Title: Cysteine and glycine-rich protein 3 (CSRP3) in Homo sapiens

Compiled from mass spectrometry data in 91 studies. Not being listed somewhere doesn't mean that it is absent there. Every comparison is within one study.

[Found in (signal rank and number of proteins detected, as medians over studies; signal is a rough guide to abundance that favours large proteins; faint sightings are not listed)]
• cardiac organoids: #36 of 5200 (2 studies, 33 to 38)
• myocardium: #30 of 2800 (1 study)
• interventricular septum: #55 of 5400 (1 study)
• soleus muscle: #64 of 4700 (2 studies, 58 to 71)
• heart: #58 of 2800 (5 studies, 50 to 560)
• left atrium: #85 of 5300 (1 study)
• left ventricle: #83 of 5000 (5 studies, 73 to 560)
• right atrial appendage: #86 of 3900 (1 study)
• right ventricle myocardium: #72 of 2600 (1 study)
• right atrium: #120 of 5200 (2 studies, 110 to 130)
• heart left ventricle: #130 of 3100 (5 studies, 21 to 150)
• cardiac microtissue: #140 of 3300 (1 study)
• type 2 skeletal muscle fibers: #110 of 1900 (1 study)
• type 1 skeletal muscle fibers: #120 of 1900 (1 study)
• left ventricle myocardium: #160 of 2700 (3 studies, 41 to 420)
• skeletal muscle: #190 of 2100 (17 studies, middle half 120 to 200)
• iPSC-derived cardiomyocytes: #290 of 4600 (6 studies, 55 to 4200)
• stem cell-derived cardiomyocyte aggregates: #280 of 4000 (1 study)
• muscle-tendon tissue: #260 of 3000 (1 study)
• skeletal muscle interstitial fluid: #92 of 380 (1 study)
• left atrial appendage: #240 of 2200 (1 study)
• skeletal muscle fibers: #250 of 2200 (7 studies, 100 to 470)
• anus: #300 of 2600 (1 study)
• oral squamous cell carcinoma: #670 of 4600 (1 study)
• tonsil: #480 of 2200 (1 study)
• nucleus pulposus: #300 of 830 (1 study)
• NP/inner annulus fibrosus: #340 of 990 (1 study)
• outer annulus fibrosus: #550 of 1500 (1 study)
• oral squamous cell carcinoma tissue: #670 of 1700 (1 study)
• OCI-AML5 cells: #1700 of 5900 (1 study)
• iPSC-derived cardiac cells: #1900 of 6800 (1 study)
• AMO-1 cells: #1300 of 2600 (1 study)
• mitral valve: #1600 of 3000 (1 study)
• head and neck squamous cell carcinoma tumor: #3000 of 9200 (1 study)
• midbrain organoids: #2500 of 6300 (1 study)
• KM12C cells: #2900 of 6800 (1 study)
• iPSC-derived cardioids: #2500 of 4600 (1 study)
• myotubes: #2600 of 4800 (1 study)
• KM12SM cells: #3400 of 6700 (1 study)
• cerebral cortex: #3300 of 6200 (2 studies, 2800 to 3900)
• SW620 cells: #3500 of 6800 (1 study)
• U2OS cells: #4100 of 6900 (2 studies, 3300 to 5000)
• OCI-AML2 cells: #4000 of 6100 (1 study)
• lung: #4900 of 8300 (2 studies, 2600 to 7200)

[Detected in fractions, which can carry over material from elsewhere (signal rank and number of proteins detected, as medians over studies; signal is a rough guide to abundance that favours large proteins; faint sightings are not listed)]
• skeletal muscle, mitochondria-enriched fraction: #90 of 1100 (1 study)
• left ventricle, extracellular matrix: #50 of 190 (1 study)
• iPSC-derived cardiomyocytes, culture medium: #260 of 1500 (1 study)

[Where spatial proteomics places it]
• cytosol: NCI-H1975 cells

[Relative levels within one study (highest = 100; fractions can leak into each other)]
• pleura cancer cell lines 100, central nervous system cancer cell lines 69, skin cancer cell lines 63, soft tissue cancer cell lines 57, down to upper aerodigestive tract cancer cell lines 10
• BT-20 cells 100, SUM149PT cells 52, HCC1419 cells 50, HCC38 cells 49, down to HCC1143 cells 32
• HCC1937 cells 100, MDA-MB-453 cells 31, SUM185PE cells 28, MDA-MB-468 cells 28, down to HCC1599 cells 25
• OCI-AML5 cells 100, OCI-AML2 cells 20, MV4-11 cells 19, OCI-AML3 cells 17, down to SD-1 cells 16
• TALL-104 cells 100, CCRF-HSB-2 cells 93, TANOUE cells 88, MHH-CALL-3 cells 77, down to SEM cells 11

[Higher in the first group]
• hESC-macrophage engraftment vs no macrophages, day 14, in engineered cardiac microtissues from human embryonic stem cell-derived cardiomyocytes and fibroblasts: 1.6× (n=9)
• testosterone, follistatin and myokine cocktail combined vs untreated, in human embryonic stem cell-derived skeletal muscle myotubes (GENEA016 line) differentiated in culture: 3.1× (n=3)
• follistatin vs untreated, in human embryonic stem cell-derived skeletal muscle myotubes (GENEA016 line) differentiated in culture: 2.2× (n=3)
• day 60 vs day 5 of maturation, wild type, in human iPSC-derived cardiomyocytes: 450× (n=3)
• day 60 vs day 5 of maturation, cTnC D65A mutant, in human iPSC-derived cardiomyocytes: 67× (n=3)
• aortic valve stenosis vs mitral valve regurgitation, in left ventricular myocardial tissue of human adults: 1.7× (n=17)
• IGF1 supplementation vs none, day 3 of differentiation, in primary human myotubes differentiated in culture from skeletal muscle myoblasts in serum-free medium: 1.7× (n=4)
• IGF1 supplementation vs none, day 5 of differentiation, in primary human myotubes differentiated in culture from skeletal muscle myoblasts in serum-free medium: 3.6× (n=4)
• IGF1 supplementation vs none, day 7 of differentiation, in primary human myotubes differentiated in culture from skeletal muscle myoblasts in serum-free medium: 4.1× (n=4)
• IGF1 supplementation vs none, day 8 of differentiation, in primary human myotubes differentiated in culture from skeletal muscle myoblasts in serum-free medium: 4.7× (n=4); this study has 4 more such comparisons
• HFrEF without right ventricular dysfunction vs non-failing donor hearts, in right ventricular myocardium of human hearts: 2.2× (n=10)
• HFrEF with right ventricular dysfunction vs non-failing donor hearts, in right ventricular myocardium of human hearts: 2.3× (n=10)
• differentiation for 10 days vs undifferentiated, wild type, in human SH-SY5Y neuroblastoma cells: 2.7× (n=3)
• 8 weeks of resistance training vs before training, type II fibers, in pooled type II muscle fibers from skeletal muscle of women: 1.6× (n=12)
• after vs before 4 weeks of resistance training, in pooled Type II muscle fibres from vastus lateralis of young men in the resistance training group: 1.8× (n=9)

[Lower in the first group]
• large cell carcinoma vs adenocarcinoma, in early-stage non-small cell lung cancer tumours: 1.3× (n=22)
• 100 nM crenolanib vs DMSO control, in human MOLM-14 acute myeloid leukemia cells: 1.3× (n=3)

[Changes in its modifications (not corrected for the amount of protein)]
• K32 ubiquitylation (GlyGly on lysine) (P50461): atrial fibrillation vs sinus rhythm, in left atrial appendage tissue of patients undergoing cardiac valve surgery: 2.3× higher (n=3)
• K42 ubiquitylation (GlyGly on lysine) (P50461): atrial fibrillation vs sinus rhythm, in left atrial appendage tissue of patients undergoing cardiac valve surgery: 1.8× higher (n=3)
• S95 phosphorylation (P50461): advanced heart failure vs non-failing control, in left ventricle myocardium of adult humans: 1.7× higher (n=8)